**Whole-cell proteome of Saccharomyces cerevisiae after 2 h of 8 mM DTT (rows 1–265 of 795)**

Yeast growing in synthetic glucose medium were treated with 8 mM dithiothreitol (DTT) for 2 hours and compared with untreated cultures. DTT reduces disulfide bonds and prevents oxidative protein folding in the endoplasmic reticulum, which triggers the unfolded protein response. It also acts on disulfide-dependent folding in other compartments, such as the mitochondrial intermembrane space.

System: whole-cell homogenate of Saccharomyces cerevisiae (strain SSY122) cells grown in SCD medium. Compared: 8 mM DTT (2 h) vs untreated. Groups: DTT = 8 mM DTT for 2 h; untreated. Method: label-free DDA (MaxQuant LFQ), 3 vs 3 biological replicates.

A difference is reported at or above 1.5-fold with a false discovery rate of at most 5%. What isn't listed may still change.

Of 3406 proteins tested, 441 were higher and 354 lower in “DTT” than in “untreated”.

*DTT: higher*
- SCW10 (Probable family 17 glucosidase SCW10) [Q04951] — 52x, q=3e-05
- SSA4 (Heat shock protein SSA4) [P22202] — 28x, q=0.002
- ADH4 (Alcohol dehydrogenase 4) [P10127] — 25x, q=0.0005
- ENB1 (Siderophore iron transporter ENB1) [Q08299] — 24x, q=0.02
- EXG1 (Glucan 1,3-beta-glucosidase I/II) [P23776] — 21x, q=0.0003
- YPS1 (Aspartic proteinase 3) [P32329] — 21x, q=0.0002
- THI20 (Hydroxymethylpyrimidine/phosphomethylpyrimidine kinase THI20) [Q08224] — 19x, q=9e-05
- ADR1 (Regulatory protein ADR1) [P07248] — 17x, q=0.0007
- PMC1 (Calcium-transporting ATPase 2) [P38929] — 17x, q=0.001
- HSP26 (Heat shock protein 26) [P15992] — 16x, q=0.0005
- PYK2 (Pyruvate kinase 2) [P52489] — 16x, q=0.002
- SIM1 (Probable secreted beta-glucosidase SIM1) [P40472] — 14x, q=0.0002
- ADD37 (Alpha1-proteinase inhibitor-degradation deficient protein 37) [Q03233] — 13x, q=0.03
- ARO10 (Transaminated amino acid decarboxylase) [Q06408] — 13x, q=8e-05
- NCR1 (NPC intracellular sterol transporter 1-related protein 1) [Q12200] — 12x, q=0.002
- YGR237C (Uncharacterized protein YGR237C) [P50089] — 12x, q=0.0002
- TDH1 (Glyceraldehyde-3-phosphate dehydrogenase 1) [P00360] — 12x, q=0.0002
- STE13 (Dipeptidyl aminopeptidase A) [P33894] — 11x, q=0.02
- SSE2 (Heat shock protein homolog SSE2) [P32590] — 11x, q=0.0008
- COS6 (Protein COS6) [P53344] — 11x, q=0.0001
- CMK2 (Calcium/calmodulin-dependent protein kinase II) [P22517] — 11x, q=0.0006
- PEP12 (Syntaxin PEP12) [P32854] — 10x, q=0.003
- INO1 (Inositol-3-phosphate synthase) [P11986] — 10x, q=0.0008
- AXL2 (Axial budding pattern protein 2) [P38928] — 9.9x, q=0.001
- GDH2 (NAD-specific glutamate dehydrogenase) [P33327] — 9.8x, q=0.002
- PTK2 (Serine/threonine-protein kinase PTK2/STK2) [P47116] — 9.8x, q=0.03
- YOR1 (Oligomycin resistance ATP-dependent permease YOR1) [P53049] — 9.8x, q=0.005
- YDL124W (NADPH-dependent alpha-keto amide reductase) [Q07551] — 9.1x, q=4e-05
- CIS3 (Cell wall mannoprotein CIS3) [P47001] — 9.1x, q=0.0001
- SIL1 (Nucleotide exchange factor SIL1) [Q08199] — 9x, q=0.003
- MPT5 (Suppressor protein MPT5) [P39016] — 8.9x, q=0.006
- UBC8 (Ubiquitin-conjugating enzyme E2-24 kDa) [P28263] — 8.9x, q=9e-05
- HSP42 (Heat shock protein 42) [Q12329] — 8.8x, q=0.0006
- PNG1 (Peptide-N(4)-(N-acetyl-beta-glucosaminyl)asparagine amidase) [Q02890] — 8.8x, q=0.05
- TY2A-C (Transposon Ty2-C Gag polyprotein) [P25383] — 8.1x, q=0.006
- JEM1 (DnaJ-like chaperone JEM1) [P40358] — 7.9x, q=0.0006
- STF2 (ATPase-stabilizing factor 15 kDa protein) [P16965] — 7.8x, q=0.001
- VID30 (GID complex subunit 1) [P53076] — 7.6x, q=0.006
- GAD1 (Glutamate decarboxylase) [Q04792] — 7.6x, q=0.004
- YHR097C (Uncharacterized protein YHR097C) [P38809] — 7.6x, q=0.0004
- YMR087W (Probable ADP-ribose 1''-phosphate phosphatase YML087W) [Q04299] — 7.5x, q=0.005
- MAG1 (DNA-3-methyladenine glycosylase) [P22134] — 7.4x, q=0.001
- ATG19 (Autophagy-related protein 19) [P35193] — 7.4x, q=0.0002
- TY2B-LR1 (Transposon Ty2-LR1 Gag-Pol polyprotein) [P0C2J3] — 7.3x, q=0.001
- DOG2 (2-deoxyglucose-6-phosphate phosphatase 2) [P38773] — 7.3x, q=0.001
- NAS2 (Probable 26S proteasome regulatory subunit p27) [P40555] — 7.3x, q=0.004
- ERO1 (Endoplasmic oxidoreductin-1) [Q03103] — 7.1x, q=2e-05
- SHE4 (SWI5-dependent HO expression protein 4) [P51534] — 7.1x, q=0.03
- SWA2 (Auxilin-like clathrin uncoating factor SWA2) [Q06677] — 7x, q=0.005
- COS1/YIR043C (Protein COS1) [P53822] — 6.7x, q=0.0003
- SDS24 (Protein SDS24) [P38314] — 6.3x, q=0.0002
- GGA1 (ADP-ribosylation factor-binding protein GGA1) [Q06336] — 6.3x, q=0.003
- THI6 (Thiamine biosynthetic bifunctional enzyme) [P41835] — 6.3x, q=0.006
- ECM38 (Glutathione hydrolase proenzyme) [Q05902] — 6.2x, q=0.001
- TY2B-DR1 (Transposon Ty2-DR1 Gag-Pol polyprotein) [Q12472] — 6.1x, q=6e-05
- TFS1 (Carboxypeptidase Y inhibitor) [P14306] — 6.1x, q=0.002
- RAV1 (Regulator of V-ATPase in vacuolar membrane protein 1) [P47104] — 5.9x, q=0.001
- YDR391C (Uncharacterized protein YDR391C) [Q04170] — 5.9x, q=0.01
- UTH1 (Probable secreted beta-glucosidase UTH1) [P36135] — 5.8x, q=0.0002
- DDR48 (Stress protein DDR48) [P18899] — 5.8x, q=9e-05
- BAR1 (Barrierpepsin) [P12630] — 5.6x, q=0.004
- YBR056W (Uncharacterized glycosyl hydrolase YBR056W) [P38081] — 5.5x, q=0.0007
- MCD4 (GPI ethanolamine phosphate transferase 1) [P36051] — 5.4x, q=8e-05
- FLC1 (Flavin carrier protein 1) [Q08967] — 5.3x, q=0.01
- ALD2 (Aldehyde dehydrogenase [NAD(P)+] 1) [P47771] — 5.3x, q=0.004
- PRB1 (Cerevisin) [P09232] — 5.3x, q=0.0006
- OCH1 (Initiation-specific alpha-1,6-mannosyltransferase) [P31755] — 5.3x, q=0.001
- URH1 (Uridine nucleosidase) [Q04179] — 5x, q=8e-05
- GID7 (GID complex subunit 7) [P25569] — 4.9x, q=0.01
- KSS1 (Mitogen-activated protein kinase KSS1) [P14681] — 4.9x, q=0.0006
- VTC3 (Vacuolar transporter chaperone 3 complex subunit 3) [Q02725] — 4.9x, q=0.0006
- MNR2 (Manganese resistance protein MNR2) [P35724] — 4.7x, q=0.02
- YLR126C (Putative glutamine amidotransferase YLR126C) [Q12288] — 4.7x, q=0.03
- GLK1 (Glucokinase-1) [P17709] — 4.6x, q=0.0004
- CRH1 (Congo red hypersensitive protein 1) [P53301] — 4.6x, q=0.0002
- YMR315W (Uncharacterized protein YMR315W) [Q04869] — 4.5x, q=8e-05
- PMT3 (Dolichyl-phosphate-mannose--protein mannosyltransferase 3) [P47190] — 4.4x, q=0.005
- SCW4 (Probable family 17 glucosidase SCW4) [P53334] — 4.4x, q=0.0001
- YGR122W (Uncharacterized protein YGR122W) [P53272] — 4.3x, q=0.01
- YDR262W (FAS1 domain-containing protein YDR262W) [Q12331] — 4.3x, q=0.02
- GDE1 (Glycerophosphocholine phosphodiesterase GDE1) [Q02979] — 4.3x, q=0.01
- PRM8 (Pheromone-regulated membrane protein 8) [P53174] — 4.1x, q=0.02
- CSG2 (Mannosyl phosphorylinositol ceramide synthase regulatory protein CSG2) [P35206] — 4.1x, q=0.002
- YIL108W (Putative zinc metalloproteinase YIL108W) [P40483] — 4.1x, q=0.0001
- ECM21 (Protein ECM21) [P38167] — 4x, q=0.003
- TOR2 (Serine/threonine-protein kinase TOR2) [P32600] — 4x, q=0.006
- PIN3 ([PSI+] inducibility protein 3) [Q06449] — 4x, q=0.0004

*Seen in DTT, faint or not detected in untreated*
- PRY2 (Protein PRY2) [P36110] — 3/3 replicates
- IRC3 (Putative ATP-dependent helicase IRC3) [Q06683] — 3/3 replicates
- GSC2 (1,3-beta-glucan synthase component GSC2) [P40989] — 3/3 replicates
- YET2 (Endoplasmic reticulum transmembrane protein 2) [Q04210] — 3/3 replicates
- DIA1 (Protein DIA1) [P54005] — 3/3 replicates
- NCW2 (Cell wall biogenesis protein NCW2) [Q05777] — 3/3 replicates
- SVS1 (Protein SVS1) [Q12254] — 3/3 replicates
- AMS1 (Alpha-mannosidase) [P22855] — 3/3 replicates
- ULI1 (Unfolded protein response-inducible protein 1) [P43604] — 3/3 replicates
- PRM5 (Pheromone-regulated membrane protein 5) [P40476] — 3/3 replicates
- PLB1 (Lysophospholipase 1) [P39105] — 3/3 replicates
- AGE1 (ADP-ribosylation factor GTPase-activating protein effector protein 1) [Q04412] — 3/3 replicates
- YPS3 (Aspartic proteinase yapsin-3) [Q12303] — 3/3 replicates
- CEF1 (Pre-mRNA-splicing factor CEF1) [Q03654] — 3/3 replicates
- RAD26 (DNA repair and recombination protein RAD26) [P40352] — 3/3 replicates
- RAD2 (DNA repair protein RAD2) [P07276] — 3/3 replicates
- YMR090W (UPF0659 protein YMR090W) [Q04304] — 3/3 replicates
- GYP7 (GTPase-activating protein GYP7) [P48365] — 3/3 replicates
- PDR15 (ATP-dependent permease PDR15) [Q04182] — 3/3 replicates
- CPR4 (Peptidyl-prolyl cis-trans isomerase CPR4) [P25334] — 3/3 replicates
- YOR289W (Uncharacterized protein YOR289W) [Q12012] — 3/3 replicates
- YNL095C (Uncharacterized transporter YNL095C) [P53932] — 3/3 replicates
- CSI2 (Chitin synthase 3 complex protein CSI2) [Q08054] — 3/3 replicates
- PLB3 (Lysophospholipase 3) [Q08108] — 3/3 replicates
- ILM1 (Protein ILM1) [P47155] — 3/3 replicates
- YOR385W (Uncharacterized protein YOR385W) [Q08909] — 3/3 replicates
- SMF1 (Manganese transporter SMF1) [P38925] — 3/3 replicates
- RCN1 (Calcipressin-like protein) [P36054] — 3/3 replicates
- TY2B-OR2 (Transposon Ty2-OR2 Gag-Pol polyprotein) [Q12501] — 3/3 replicates
- SMC5 (Structural maintenance of chromosomes protein 5) [Q08204] — 3/3 replicates
- TY2B-DR2 (Transposon Ty2-DR2 Gag-Pol polyprotein) [Q03494] — 3/3 replicates
- YMR196W (Uncharacterized protein YMR196W) [Q04336] — 3/3 replicates
- HSU1 (Homocysteine/cysteine synthase) [Q12198] — 3/3 replicates
- SAP1 (Protein SAP1) [P39955] — 3/3 replicates
- HER1 (HMG2-induced ER-remodeling protein 1) [Q12276] — 3/3 replicates
- GPM2 (Phosphoglycerate mutase 2) [Q12008] — 3/3 replicates
- MCH4 (Probable transporter MCH4) [Q08268] — 3/3 replicates
- PIP2 (Peroxisome proliferation transcriptional regulator) [P52960] — 3/3 replicates
- COS7 (Protein COS7) [Q07788] — 3/3 replicates
- TOA1 (Transcription initiation factor IIA large subunit) [P32773] — 3/3 replicates
- FMS1 (Polyamine oxidase FMS1) [P50264] — 3/3 replicates
- YPL150W (Putative serine/threonine-protein kinase YPL150W) [Q12152] — 3/3 replicates
- COS10 (Protein COS10) [P52924] — 3/3 replicates
- SUR1 (Mannosyl phosphorylinositol ceramide synthase SUR1) [P33300] — 3/3 replicates
- PMT5 (Dolichyl-phosphate-mannose--protein mannosyltransferase 5) [P52867] — 3/3 replicates
- YJR015W (Uncharacterized endoplasmic reticulum membrane protein YJR015W) [P47090] — 3/3 replicates
- KAR3 (Kinesin-like protein KAR3) [P17119] — 3/3 replicates
- SAK1 (SNF1-activating kinase 1) [P38990] — 3/3 replicates
- MSB3 (GTPase-activating protein GYP3) [P48566] — 3/3 replicates
- ANB1 (Eukaryotic translation initiation factor 5A-2) [P19211] — 3/3 replicates

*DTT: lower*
- BUD20 (Bud site selection protein 20) [Q08004] — 6.8x, q=0.01
- COX12 (Cytochrome c oxidase subunit 12, mitochondrial) [Q01519] — 6.6x, q=0.0008
- NSA2 (Ribosome biogenesis protein NSA2) [P40078] — 6.4x, q=0.0002
- COX13 (Cytochrome c oxidase subunit 13, mitochondrial) [P32799] — 5.9x, q=0.005
- PET191 (Mitochondrial protein PET191) [Q02772] — 5.6x, q=0.004
- ERG1 (Squalene epoxidase ERG1) [P32476] — 5.1x, q=0.0005
- CTT1 (Catalase T) [P06115] — 4.6x, q=0.04
- RNR1 (Ribonucleoside-diphosphate reductase large chain 1) [P21524] — 3.9x, q=0.0002
- COA6 (Cytochrome c oxidase assembly factor 6) [Q3E846] — 3.9x, q=0.002
- COX9 (Cytochrome c oxidase subunit 9, mitochondrial) [P07255] — 3.8x, q=0.0004
- PHR1 (Deoxyribodipyrimidine photo-lyase, mitochondrial) [P05066] — 3.3x, q=0.001
- HXT4 (Low-affinity glucose transporter HXT4) [P32467] — 3.2x, q=0.003
- COA4 (Cytochrome oxidase assembly factor 4) [Q05809] — 3.1x, q=0.003
- CPA1 (Carbamoyl phosphate synthase arginine-specific small chain) [P07258] — 3.1x, q=0.0002
- YBR242W (5'-deoxynucleotidase YBR242W) [P38331] — 3x, q=0.005
- BIO2 (Biotin synthase, mitochondrial) [P32451] — 3x, q=0.05
- HXT7/HXT6 (High-affinity hexose transporter HXT7) [P39004] — 2.9x, q=0.005
- DRE2 (Fe-S cluster assembly protein DRE2) [P36152] — 2.9x, q=0.0005
- ALB1 (Ribosome biogenesis protein ALB1) [P47019] — 2.9x, q=0.0009
- RPL34A/RPL34B (Large ribosomal subunit protein eL34A) [P87262] — 2.9x, q=0.002
- RPL36A (Large ribosomal subunit protein eL36A) [P05745] — 2.8x, q=0.0007
- TIM9 (Mitochondrial import inner membrane translocase subunit TIM9) [O74700] — 2.8x, q=0.0004
- COX2 (Cytochrome c oxidase subunit 2) [P00410] — 2.7x, q=0.002
- SAM3 (S-adenosylmethionine permease SAM3) [Q08986] — 2.7x, q=0.0008
- SAE2 (DNA endonuclease SAE2) [P46946] — 2.7x, q=0.003
- SBH2 (Protein transport protein SBH2) [P52871] — 2.7x, q=0.01
- PNO1 (Pre-rRNA-processing protein PNO1) [Q99216] — 2.6x, q=0.0003
- RPL24A (Large ribosomal subunit protein eL24A) [P04449] — 2.6x, q=0.001
- FUI1 (Uridine permease) [P38196] — 2.6x, q=0.008
- MEP2 (Ammonium transporter MEP2) [P41948] — 2.6x, q=0.02
- TIM8 (Mitochondrial import inner membrane translocase subunit TIM8) [P57744] — 2.5x, q=0.0002
- RLP24 (Ribosome biogenesis protein RLP24) [Q07915] — 2.5x, q=0.001
- RLP7 (Ribosome biogenesis protein RLP7) [P40693] — 2.5x, q=0.0005
- RPL7B (Large ribosomal subunit protein uL30B) [Q12213] — 2.5x, q=0.01
- RPL27A/RPL27B (Large ribosomal subunit protein eL27A) [P0C2H6] — 2.5x, q=0.01
- FTR1 (Plasma membrane iron permease) [P40088] — 2.4x, q=0.03
- CYC1 (Cytochrome c isoform 1) [P00044] — 2.4x, q=0.002
- IZH1 (ADIPOR-like receptor IZH1) [Q03419] — 2.4x, q=0.01
- NDE1 (External NADH-ubiquinone oxidoreductase 1, mitochondrial) [P40215] — 2.4x, q=0.0002
- ATP19 (ATP synthase subunit K, mitochondrial) [P81451] — 2.4x, q=0.002
- NOP4 (Nucleolar protein 4) [P37838] — 2.4x, q=0.0002
- PXR1 (Protein PXR1) [P53335] — 2.4x, q=0.004
- TIM10 (Mitochondrial import inner membrane translocase subunit TIM10) [P87108] — 2.3x, q=0.001
- RPL9B (Large ribosomal subunit protein uL6B) [P51401] — 2.3x, q=0.008
- SRP40 (Suppressor protein SRP40) [P32583] — 2.3x, q=0.0008
- GAP1 (General amino-acid permease GAP1) [P19145] — 2.3x, q=0.002
- RPS11B/RPS11A (Small ribosomal subunit protein uS17B) [P0CX48] — 2.3x, q=0.0004
- QCR6 (Cytochrome b-c1 complex subunit 6, mitochondrial) [P00127] — 2.3x, q=0.009
- RPL36B (Large ribosomal subunit protein eL36B) [O14455] — 2.3x, q=0.0007
- RPL42B/RPL42A (Large ribosomal subunit protein eL42B) [P0CX28] — 2.2x, q=0.002
- RSM22 (Ribosome assembly protein RSM22, mitochondrial) [P36056] — 2.2x, q=0.01
- SDA1 (Protein SDA1) [P53313] — 2.2x, q=0.001
- RPL16A (Large ribosomal subunit protein uL13A) [P26784] — 2.2x, q=0.0003
- RPF1 (Ribosome production factor 1) [P38805] — 2.2x, q=0.001
- NOP16 (Nucleolar protein 16) [P40007] — 2.2x, q=0.007
- NOG1 (Nucleolar GTP-binding protein 1) [Q02892] — 2.2x, q=0.0005
- TIM13 (Mitochondrial import inner membrane translocase subunit TIM13) [P53299] — 2.2x, q=0.001
- RPL37B (Large ribosomal subunit protein eL37B) [P51402] — 2.1x, q=0.0008
- COX4 (Cytochrome c oxidase subunit 4, mitochondrial) [P04037] — 2.1x, q=0.0009
- ACO2 (Homocitrate dehydratase, mitochondrial) [P39533] — 2.1x, q=0.0009
- RPL26B (Large ribosomal subunit protein uL24B) [P53221] — 2.1x, q=0.004
- RPL15A (Large ribosomal subunit protein eL15A) [P05748] — 2.1x, q=0.0003
- RPL21B (Large ribosomal subunit protein eL21B) [Q12672] — 2.1x, q=0.003
- RPS20 (Small ribosomal subunit protein uS10) [P38701] — 2.1x, q=0.0005
- RPL6B (Large ribosomal subunit protein eL6B) [P05739] — 2.1x, q=0.0003
- RPS15 (Small ribosomal subunit protein uS19) [Q01855] — 2.1x, q=0.001
- RPL16B (Large ribosomal subunit protein uL13B) [P26785] — 2.1x, q=0.0007
- QCR8 (Cytochrome b-c1 complex subunit 8, mitochondrial) [P08525] — 2.1x, q=0.03
- COX6 (Cytochrome c oxidase subunit 6, mitochondrial) [P00427] — 2.1x, q=0.001
- NBR9 (Endonuclease NBR9) [Q08954] — 2.1x, q=0.0009
- MRP10 (Small ribosomal subunit protein mS37) [O75012] — 2.1x, q=0.009
- LIP5 (Lipoyl synthase, mitochondrial) [P32875] — 2x, q=0.002
- GLT1 (Glutamate synthase [NADH]) [Q12680] — 2x, q=0.0003
- RPL10 (Large ribosomal subunit protein uL16) [P41805] — 2x, q=0.002
- TSC10 (3-ketodihydrosphingosine reductase TSC10) [P38342] — 2x, q=0.006
- RPL32 (Large ribosomal subunit protein eL32) [P38061] — 2x, q=0.0009
- ELO1 (Fatty acid elongase 1) [P39540] — 2x, q=0.01
- YGL117W (Uncharacterized protein YGL117W) [P53133] — 2x, q=0.03
- REX4 (RNA exonuclease 4) [Q08237] — 2x, q=0.04
- RPS29B (Small ribosomal subunit protein uS14B) [P41058] — 2x, q=0.01
- REI1 (Cytoplasmic 60S subunit biogenesis factor REI1) [P38344] — 2x, q=0.002
- RPL19B/RPL19A (Large ribosomal subunit protein eL19) [P0CX83] — 2x, q=0.0009
- RPS6B/RPS6A (Small ribosomal subunit protein eS6B) [P0CX38] — 2x, q=0.001
- QCR7 (Cytochrome b-c1 complex subunit 7, mitochondrial) [P00128] — 2x, q=0.006
- RPS7B (Small ribosomal subunit protein eS7B) [P48164] — 2x, q=0.0008
- TKL2 (Transketolase 2) [P33315] — 2x, q=0.002

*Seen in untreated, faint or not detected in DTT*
- CBS2 (Cytochrome B translational activator CBS2) [P14905] — 3/3 replicates
- SDS3 (Transcriptional regulatory protein SDS3) [P40505] — 3/3 replicates
- RPO41 (DNA-directed RNA polymerase, mitochondrial) [P13433] — 3/3 replicates
- CHL1 (ATP-dependent DNA helicase CHL1) [P22516] — 3/3 replicates
- ELO2 (Fatty acid elongase 2) [P25358] — 3/3 replicates
- CSF1 (Protein CSF1) [Q12150] — 3/3 replicates
- RGD3 (Rho-GTPase-activating protein RGD3) [P38870] — 3/3 replicates
- QCR9 (Cytochrome b-c1 complex subunit 9, mitochondrial) [P22289] — 3/3 replicates
- ENA1 (Sodium/potassium exporting P-type ATPase 1) [P13587] — 3/3 replicates
- SIT1 (Siderophore iron transporter 1) [P39980] — 3/3 replicates
- BFA1 (Mitotic check point protein BFA1) [P47113] — 3/3 replicates
- POC4 (Proteasome chaperone 4) [Q12245] — 3/3 replicates
- SBE22 (Protein SBE22) [P38814] — 3/3 replicates
- TOD6 (Transcriptional regulatory protein TOD6) [P34219] — 3/3 replicates
- CMC2 (COX assembly mitochondrial protein 2) [Q3E7A4] — 3/3 replicates
- UAF30 (Upstream activation factor subunit UAF30) [Q08747] — 3/3 replicates
- YHR131C (PH domain-containing protein YHR131C) [P38835] — 3/3 replicates
- CYT2 (Holocytochrome-c1 synthase) [Q00873] — 3/3 replicates
- RAD51 (DNA repair protein RAD51) [P25454] — 3/3 replicates
- FAF1 (Protein FAF1) [P40546] — 3/3 replicates
- ULS1 (ATP-dependent helicase ULS1) [Q08562] — 3/3 replicates
- BCK1 (Serine/threonine-protein kinase BCK1/SLK1/SSP31) [Q01389] — 3/3 replicates
- CDC4 (Cell division control protein 4) [P07834] — 3/3 replicates
- BCS1 (Mitochondrial chaperone BCS1) [P32839] — 3/3 replicates
- SDH4 (Succinate dehydrogenase [ubiquinone] cytochrome b small subunit, mitochondrial) [P37298] — 3/3 replicates
- SPE1 (Ornithine decarboxylase) [P08432] — 3/3 replicates
- SFK1 (Protein SFK1) [P35735] — 3/3 replicates
- FYV7 (rRNA-processing protein FYV7) [Q12247] — 3/3 replicates
- CMC1 (COX assembly mitochondrial protein) [P36064] — 3/3 replicates
- PRP11 (Pre-mRNA-splicing factor PRP11) [Q07350] — 3/3 replicates
- YDR222W (SVF1-like protein YDR222W) [Q04925] — 3/3 replicates
- YBR220C (Uncharacterized membrane protein YBR220C) [P38318] — 3/3 replicates
- TIM22 (Mitochondrial import inner membrane translocase subunit TIM22) [Q12328] — 3/3 replicates
- AVO1 (Target of rapamycin complex 2 subunit AVO1) [Q08236] — 3/3 replicates
- SRO77 (Lethal(2) giant larvae protein homolog SRO77) [P38163] — 3/3 replicates
- MIX23 (Mitochondrial intermembrane space cysteine motif-containing protein MIX23) [P38162] — 3/3 replicates
- YBL081W (Uncharacterized protein YBL081W) [P38180] — 3/3 replicates
- DUG3 (Probable glutamine amidotransferase DUG3) [P53871] — 3/3 replicates
- SAL1 (Truncated non-functional calcium-binding mitochondrial carrier SAL1-1) [D6W196] — 3/3 replicates
- YML119W (Uncharacterized protein YML119W) [Q03208] — 3/3 replicates
- BRL1 (Nucleus export protein BRL1) [P38770] — 3/3 replicates
- MTG2 (GTPase MTG2, mitochondrial) [P38860] — 3/3 replicates

Raised proteins include heat shock proteins (SSA4, HSP26, SSE2, HSP104), the ER quality-control lectin YOS9, and ULI1, which is induced by the unfolded protein response. Several cytochrome c oxidase subunits and assembly factors (COX12, COX13, COX9, PET191, COA6) are lower, as are ribosome biogenesis factors such as NSA2, PNO1 and ALB1. This pattern fits the known effect of reducing agents on disulfide-dependent mitochondrial import and a general slowdown of growth.